# gpt Xanthine-guanine phosphoribosyltransferase in Proteus mirabilis

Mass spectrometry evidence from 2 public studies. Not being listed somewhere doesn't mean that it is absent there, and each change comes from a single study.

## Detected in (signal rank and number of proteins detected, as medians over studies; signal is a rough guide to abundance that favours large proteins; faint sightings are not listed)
cultured cells | no. 310 of 1700 (1 study)
biofilm (Proteus mirabilis with Enterococcus faecalis) | no. 1200 of 5000 (1 study)
biofilm (Proteus mirabilis with Escherichia coli) | no. 1400 of 5300 (1 study)
biofilm (Proteus mirabilis with Escherichia coli with Enterococcus faecalis) | no. 1400 of 5700 (1 study)